GPX1, Glutathione peroxidase 1, Homo sapiens (entries 1 to 259 of 1039)

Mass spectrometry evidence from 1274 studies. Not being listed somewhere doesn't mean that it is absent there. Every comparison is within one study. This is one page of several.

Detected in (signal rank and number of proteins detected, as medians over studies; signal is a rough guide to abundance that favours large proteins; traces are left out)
• 2-cell embryo — #94 of 6100 (1 study)
• germinal vesicle oocytes — #99 of 6000 (1 study)
• iPSC-derived macrophages — #94 of 4500 (4 studies, 69 to 280)
• iPSC-derived microglia — #100 of 4800 (4 studies, 27 to 140)
• blastocyst — #120 of 5800 (1 study)
• microglia — #140 of 7200 (1 study)
• cardiac endothelial cells — #210 of 8400 (1 study)
• choroid plexus organoids — #190 of 6300 (1 study)
• lung endothelial cells — #230 of 8500 (1 study)
• leukemic stem/progenitor cells — #230 of 7800 (1 study)
• liver endothelial cells — #240 of 8400 (1 study)
• blood outgrowth endothelial cells — #240 of 8300 (1 study)
• peripheral blood leukocytes — #170 of 4100 (1 study)
• monocytes (Homo sapiens with Zika virus) — #140 of 2800 (1 study)
• platelets — #160 of 3100 (7 studies, 62 to 430)
• prostate cancer organoids — #240 of 7100 (1 study)
• peripheral blood AML blasts — #220 of 5500 (1 study)
• kidney endothelial cells — #280 of 8500 (1 study)
• induced hepatocytes — #260 of 5900 (1 study)
• mobilized peripheral blood CD34+ cells — #330 of 8300 (1 study)
• skin tumor — #210 of 3500 (2 studies, 160 to 260)
• adipose tissue mast cells — #200 of 3000 (1 study)
• liver metastasis — #310 of 7000 (1 study)
• NCI-H660 cells — #370 of 9500 (1 study)
• MEG-01 cells — #320 of 7300 (2 studies, 240 to 410)
• brain endothelial cells — #360 of 8500 (1 study)
• tumor-associated macrophages — #280 of 4700 (2 studies, 150 to 400)
• macrophages — #250 of 3600 (2 studies, 160 to 340)
• endothelial colony forming cells — #380 of 8300 (1 study)
• subcutaneous adipose tissue — #230 of 3100 (4 studies, 190 to 400)
• cholangiocytes — #360 of 7500 (1 study)
• AML blasts — #320 of 5800 (2 studies, 260 to 380)
• skin-derived mast cells — #280 of 4100 (1 study)
• monocytes — #240 of 2900 (4 studies, 150 to 310)
• intervertebral disc — #170 of 1400 (1 study)
• mature monocyte-derived dendritic cells (Homo sapiens with human herpesvirus 1) — #290 of 3800 (1 study)
• skin mast cells — #250 of 2900 (1 study)
• mature monocyte-derived dendritic cells (Homo sapiens with human herpesvirus 2) — #290 of 3800 (1 study)
• monocyte-derived mature dendritic cells — #300 of 3900 (1 study)
• telencephalic organoids — #370 of 5900 (1 study)
• THP-1 macrophages — #280 of 3200 (11 studies, middle half 180 to 490)
• occipital artery — #320 of 4200 (1 study)
• circulating osteoprogenitor cells — #260 of 2900 (1 study)
• blood platelets — #250 of 2600 (4 studies, 210 to 910)
• monocyte-derived mature dendritic cells (Homo sapiens with Human alphaherpesvirus 2) — #310 of 3900 (1 study)
• endometrium — #320 of 4000 (1 study)
• THP-1 cells (Homo sapiens with Mycobacterium marinum) — #280 of 3100 (1 study)
• mature monocyte-derived dendritic cells — #320 of 3800 (1 study)
• monocyte-derived mature dendritic cells (Homo sapiens with Human alphaherpesvirus 1) — #320 of 3900 (1 study)
• motor cortex — #300 of 3000 (1 study)
• jejunal mucosa — #430 of 6400 (1 study)
• monocyte-derived macrophages — #340 of 3900 (10 studies, middle half 130 to 510)
• bone marrow leukemic blasts — #270 of 2200 (1 study)
• aortic endothelial cells — #450 of 6100 (2 studies, 290 to 610)
• intervertebral disc (Homo sapiens with Mycobacterium tuberculosis) — #220 of 1400 (1 study)
• jejunal enteroids — #480 of 6700 (1 study)
• bone marrow — #370 of 3800 (2 studies, 260 to 480)
• NCI-H292 cells — #270 of 2000 (1 study)
• retinal pigment epithelium — #510 of 7100 (1 study)
• intermediate monocytes — #380 of 4100 (1 study)
• jejunal enterocytes — #480 of 6200 (1 study)
• HUVEC — #470 of 6000 (7 studies, 340 to 1000)
• brain microvascular endothelial cells — #430 of 4900 (5 studies, 320 to 780)
• articular chondrocytes — #530 of 7200 (1 study)
• double-positive cells — #470 of 5800 (1 study)
• peripheral blood leukemia cells — #470 of 5600 (3 studies, 220 to 520)
• HBEC3-KT cells — #430 of 4600 (1 study)
• gingival fibroblasts (Homo sapiens with Human alphaherpesvirus 1) — #460 of 5200 (1 study)
• QH cells — #380 of 3500 (1 study)
• tear fluid and conjunctival cells — #210 of 1100 (1 study)
• ME-1 cells — #490 of 5800 (1 study)
• liver sinusoidal endothelial cells — #540 of 6800 (1 study)
• ovarian tumor — #560 of 7300 (3 studies, 220 to 590)
• red blood cells — #160 of 620 (6 studies, 84 to 300)
• MM6 cells — #500 of 5900 (1 study)
• alveolar type 2 epithelial cells — #330 of 2600 (1 study)
• tear fluid — #300 of 2100 (8 studies, middle half 220 to 340)
• meningioma — #270 of 1600 (2 studies, 260 to 270)
• vertebra — #500 of 5700 (1 study)
• glioblastoma tumor — #380 of 3100 (1 study)
• K029A cells — #550 of 6600 (1 study)
• pleura — #500 of 5500 (1 study)
• mammary xenograft tumor (Homo sapiens with Mus musculus) — #620 of 8100 (1 study)
• iPSC-derived astrocytes — #560 of 6800 (4 studies, 440 to 820)
• SIG-M5 cells — #530 of 5800 (1 study)
• AML cells — #530 of 5800 (4 studies, 370 to 2000)
• neurons — #540 of 5800 (1 study)
• Mono-Mac-6 cells — #550 of 6000 (1 study)
• acute myeloid leukemia cells — #460 of 4300 (1 study)
• iPSC-derived endothelial cells — #580 of 6700 (1 study)
• umbilical vein endothelial cells — #530 of 5400 (5 studies, 360 to 900)
• blood — #220 of 950 (3 studies, 75 to 260)
• vertebral bone marrow — #210 of 760 (1 study)
• iPSC-derived midbrain dopaminergic neurons — #620 of 6800 (2 studies, 350 to 890)
• MCF10A cells — #500 of 4500 (10 studies, middle half 400 to 710)
• THP-1 cells (Homo sapiens with Semliki Forest virus) — #530 of 4900 (1 study)
• ocular surface — #300 of 1600 (1 study)
• CD34+ bone marrow cells — #490 of 4100 (1 study)
• visceral adipose tissue — #360 of 2300 (3 studies, 360 to 820)
• MUTZ-3 cells — #500 of 4200 (1 study)
• tonsil — #460 of 3600 (2 studies, 310 to 620)
• chronic lymphocytic leukemia cells — #480 of 3800 (3 studies, 380 to 710)
• OCI-AML2 cells — #560 of 5200 (2 studies, 550 to 570)
• temporal artery — #500 of 4200 (1 study)
• coronary artery endothelial cells — #490 of 3900 (4 studies, 220 to 590)
• breast — #520 of 4200 (4 studies, 380 to 1000)
• TEX cells — #660 of 6800 (1 study)
• pancreatic tumor — #580 of 5100 (4 studies, 380 to 1100)
• air-liquid interface bronchial epithelial cultures (Homo sapiens with Rhinovirus C) — #360 of 1900 (1 study)
• aortic valve — #510 of 3800 (1 study)
• CD34+ hematopoietic stem/progenitor cells — #690 of 7000 (1 study)
• myospheres — #420 of 2500 (1 study)
• dermal interstitial fluid — #300 of 1300 (1 study)
• Capan-2 cells — #590 of 4900 (1 study)
• UPMM2 cells — #460 of 3000 (1 study)
• THP-1 cells — #580 of 4600 (18 studies, middle half 330 to 800)
• thyroid gland — #530 of 4000 (3 studies, 420 to 560)
• thoracic aorta — #700 of 6800 (1 study)
• low-grade serous ovarian carcinoma cell lines — #630 of 5500 (1 study)
• monocyte-derived dendritic cells — #400 of 2100 (1 study)
• internal thoracic artery endothelial cells — #480 of 3000 (1 study)
• lung microvascular endothelial cells — #600 of 4600 (1 study)
• lymphoma cell lines — #840 of 9100 (1 study)
• WM239A cells — #760 of 7200 (1 study)
• bone marrow plasma cells — #630 of 4900 (2 studies, 570 to 690)
• bronchoalveolar lavage fluid — #390 of 1900 (4 studies, 230 to 730)
• lung tumor — #630 of 4700 (5 studies, 330 to 770)
• OVCAR-8 cells — #720 of 6000 (3 studies, 450 to 2100)
• DKFZ-BT66 cells — #710 of 5700 (1 study)
• naive B cells — #540 of 3300 (2 studies, 500 to 570)
• dermal lymphatic endothelial cells — #640 of 4600 (1 study)
• pelvis — #700 of 5400 (1 study)
• sonicate fluid — #410 of 1900 (2 studies, 340 to 490)
• neural stem cells — #870 of 8400 (2 studies, 720 to 1000)
• Kasumi-1 cells — #640 of 4500 (3 studies, 350 to 1100)
• patient-derived glioblastoma cells — #620 of 4100 (1 study)
• naive T cells — #720 of 5400 (1 study)
• transplanted colon organoids — #670 of 4700 (1 study)
• bronchial epithelial cells — #660 of 4600 (2 studies, 510 to 820)
• ABC-1 cells — #580 of 3300 (1 study)
• head and neck squamous cell carcinoma tumor — #980 of 9200 (1 study)
• N/TERT keratinocytes — #700 of 4700 (1 study)
• synovial membrane — #850 of 7000 (1 study)
• OCI-AML5 cells — #780 of 5900 (1 study)
• aortic smooth muscle cells — #740 of 5300 (1 study)
• Mast97 cells — #960 of 8700 (1 study)
• nasal epithelium ALI culture — #670 of 4300 (1 study)
• HBLAK cells — #510 of 2400 (1 study)
• pancreatic ductal adenocarcinoma xenograft (Homo sapiens with Mus musculus) — #550 of 2800 (1 study)
• MAST109 cells — #980 of 8700 (1 study)
• oocytes — #460 of 1900 (1 study)
• left atrium — #770 of 5300 (1 study)
• epithelium overlying fibroblastic foci — #530 of 2500 (1 study)
• ML-2 cells — #800 of 5800 (1 study)
• liver — #720 of 4700 (21 studies, middle half 600 to 980)
• mural thrombus — #440 of 1700 (1 study)
• endothelial cells — #550 of 2700 (2 studies, 450 to 640)
• lung adenocarcinoma cells — #800 of 5600 (3 studies, 490 to 1000)
• reticulocytes — #360 of 1200 (1 study)
• lymph node — #480 of 2000 (1 study)
• lentoid bodies — #1000 of 8700 (1 study)
• LPS141 cells — #880 of 6600 (1 study)
• breast tumor — #610 of 3200 (9 studies, middle half 490 to 1000)
• nasal epithelium ALI culture (Homo sapiens with Severe acute respiratory syndrome coronavirus 2) — #710 of 4300 (1 study)
• colorectal tumor — #690 of 4000 (5 studies, 510 to 3100)
• trophoblast stem cells — #780 of 5200 (2 studies, 720 to 850)
• intestinal epithelial cell monolayers — #800 of 5500 (1 study)
• cardiac microtissue — #620 of 3300 (1 study)
• colon submucosa/wall — #600 of 3000 (1 study)
• Merkel cell carcinoma xenograft tumor (Homo sapiens with Mus musculus) — #1100 of 11000 (1 study)
• HMy2.C1R cells — #960 of 7700 (1 study)
• vestibular schwannoma — #250 of 530 (1 study)
• urinary bladder — #740 of 4600 (1 study)
• lung — #630 of 3200 (10 studies, middle half 540 to 760)
• primary hepatocytes — #780 of 4900 (3 studies, 660 to 790)
• SKM-1 cells — #860 of 6000 (1 study)
• colon goblet cells — #920 of 6800 (1 study)
• EGI-1 cells — #860 of 5800 (1 study)
• brain — #760 of 4500 (4 studies, 470 to 1100)
• rectal cancer — #720 of 4000 (1 study)
• medulloblastoma — #1000 of 7700 (2 studies, 810 to 1200)
• neural progenitor cells — #720 of 4000 (6 studies, 420 to 1200)
• melanoma — #900 of 6100 (2 studies, 400 to 1400)
• differentiated neural progenitor cells — #890 of 5900 (1 study)
• pancreatic neuroendocrine neoplasm — #960 of 7000 (1 study)
• hTERT RPE-1 cells — #980 of 7100 (3 studies, 880 to 3000)
• HEL cells — #860 of 5500 (1 study)
• adipocytes — #720 of 3700 (2 studies, 160 to 1300)
• bronchial epithelial cells (Homo sapiens with Severe acute respiratory syndrome-related coronavirus) — #870 of 5400 (1 study)
• pancreatic tumor stroma — #520 of 1900 (1 study)
• iPSC-derived retinal pigment epithelium — #1000 of 7600 (1 study)
• KCNR cells — #1100 of 8700 (1 study)
• thrombus — #500 of 1800 (2 studies, 430 to 570)
• kidney tubulointerstitium — #980 of 6800 (1 study)
• cerebral organoids — #900 of 5700 (8 studies, middle half 460 to 1000)
• kidney tubular epithelial cells — #1100 of 9200 (1 study)
• left ventricle — #850 of 5000 (5 studies, 380 to 920)
• endometrial organoids — #390 of 1100 (1 study)
• liver spheroids — #730 of 3700 (2 studies, 700 to 770)
• KURAMOCHI cells — #860 of 5100 (1 study)
• H292 cells — #500 of 1700 (1 study)
• memory T cells — #910 of 5500 (1 study)
• kidney — #670 of 3000 (9 studies, middle half 600 to 800)
• skin dermal-epidermal junction — #370 of 920 (1 study)
• anterior lens capsule — #920 of 5500 (1 study)
• pancreatic tumor epithelium — #710 of 3200 (1 study)
• drain fluid — #480 of 1500 (1 study)
• left atrial appendage — #590 of 2200 (1 study)
• colorectal cancer organoids — #990 of 6200 (3 studies, 600 to 3600)
• iPSC-derived myoblasts — #950 of 5700 (1 study)
• 143B cells — #850 of 4500 (1 study)
• lung alveoli — #520 of 1700 (1 study)
• trophectoderm-like cells — #1200 of 8600 (1 study)
• KGN cells — #830 of 4200 (2 studies, 750 to 900)
• Burkitt lymphoma tumor — #880 of 4900 (1 study)
• B-ALL cells — #540 of 1800 (1 study)
• limbal epithelial stem cells — #820 of 4100 (1 study)
• regulatory T cells — #710 of 3100 (1 study)
• brain organoids (Homo sapiens with Oropouche virus) — #920 of 5200 (1 study)
• differentiated neurons — #720 of 3200 (1 study)
• iris — #670 of 2800 (1 study)
• vitreous humor — #300 of 560 (1 study)
• meibomian gland carcinoma cells — #790 of 3800 (1 study)
• dental pulp stem cells — #850 of 4400 (1 study)
• BEAS-2B cells — #920 of 5100 (2 studies, 420 to 1400)
• sensorimotor cortex — #730 of 3200 (1 study)
• induced neurons — #990 of 5900 (5 studies, 560 to 2300)
• diffuse intrinsic pontine glioma cells — #660 of 2600 (1 study)
• granulosa cells — #820 of 4000 (4 studies, 640 to 1400)
• hepatic progenitor cells — #750 of 3400 (1 study)
• adrenal gland — #1000 of 6300 (3 studies, 420 to 1300)
• placental villi — #740 of 3200 (1 study)
• HMEC-1 cells — #750 of 3300 (1 study)
• bronchial epithelial cells (Homo sapiens with Severe acute respiratory syndrome coronavirus 2) — #960 of 5400 (1 study)
• frontal cortex — #790 of 3700 (5 studies, 260 to 860)
• pancreas — #880 of 4500 (5 studies, 340 to 1300)
• femoral artery — #790 of 3600 (1 study)
• MV4-11 cells — #1000 of 6300 (6 studies, 320 to 1600)
• RPTEC/TERT1 cells — #760 of 3300 (2 studies, 680 to 840)
• bone marrow reticulocytes — #550 of 1700 (1 study)
• middle temporal gyrus — #760 of 3200 (1 study)
• epidermis — #680 of 2600 (1 study)
• cerebral cortex — #990 of 5500 (5 studies, 660 to 1600)
• dentate gyrus — #930 of 4900 (1 study)
• A375R cells — #1000 of 5600 (1 study)
• conventional CD4+ T cells — #740 of 3000 (1 study)
• AGS cells — #980 of 5300 (3 studies, 910 to 1400)
• medulloblastoma tumor — #1200 of 8300 (1 study)
• right atrium — #980 of 5200 (2 studies, 740 to 1200)
• imBMEP-A cells — #800 of 3500 (1 study)
• U937 cells — #990 of 5400 (6 studies, 630 to 2100)
• KBM-7 cells — #1200 of 7500 (1 study)
• iPSC-derived cardiomyocytes — #930 of 4600 (8 studies, middle half 750 to 1100)
• premotor cortex — #830 of 3700 (1 study)
• LP-1 cells — #1200 of 8100 (1 study)
• OVSAHO cells — #970 of 5000 (1 study)
• amniotic fluid cells — #720 of 2700 (1 study)
• LNCaP cells — #1100 of 6000 (7 studies, 940 to 2600)
• right atrial appendage — #870 of 3900 (1 study)